**rclA (Probable pyridine nucleotide-disulfide oxidoreductase RclA) in Escherichia coli**

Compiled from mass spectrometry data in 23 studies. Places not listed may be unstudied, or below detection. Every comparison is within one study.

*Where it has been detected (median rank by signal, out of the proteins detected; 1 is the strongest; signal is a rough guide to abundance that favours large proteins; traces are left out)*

- cultured cells; rank 970 of 2100 (16 studies, middle half 720 to 1200)
- biofilm; rank 1300 of 2100 (2 studies, 1200 to 1400)
- cultured cells (Escherichia coli with Escherichia virus T7); rank 1700 of 2700 (1 study)
- cultured cells (Escherichia coli with Escherichia phage hildybeyeler); rank 1700 of 2400 (1 study)

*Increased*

- Escherichia coli BW25113 cultures carrying the pMW118 vector | ssrA deletion vs wild type, both with pMW118 vector | quantified only in ΔssrA (n=3)

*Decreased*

- Escherichia coli K-12 cells | editing-deficient IleRS vs wild-type IleRS, both with clpB deletion and valine added | 2.9x (n=4)
- Escherichia coli K-12 cells | editing-deficient IleRS vs wild-type IleRS, both with clpB deletion and norvaline added | 2.3x (n=4)
- Escherichia coli K-12 cells | valine added vs no addition, editing-deficient IleRS with clpB deletion | 2.2x (n=4)
- Escherichia coli K-12 cells | norvaline added vs no addition, editing-deficient IleRS with clpB deletion | 2.6x (n=4); this study has 2 more such comparisons
- Escherichia coli K-12 MG1655 cells grown in Gutnick minimal medium and nitrogen-starved for 24 h | hfq deletion vs wild type | 2.1x (n=3)
- Escherichia coli clinical isolate 2 cultured to early stationary phase | cystobactamid-resistant mutant vs wild type | 1.5x (n=4)
- Escherichia coli BW25113 cells grown anaerobically in LB with nitrate | tusA deletion vs wild type | quantified only in wild type (n=3)
- Escherichia coli BW25113 cells grown anaerobically in LB with nitrate | mnmA deletion vs wild type | quantified only in wild type (n=3)
- Escherichia coli cells grown in M9 minimal medium | glucose plus casamino acids vs glucose only, strain LY177 | 2.8x (n=3)

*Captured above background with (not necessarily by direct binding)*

- probe-labelled Escherichia coli K-12 cells, avidin pull-down | probe A-PM-P2 50 µM vs DMSO | 2.5x (n=4)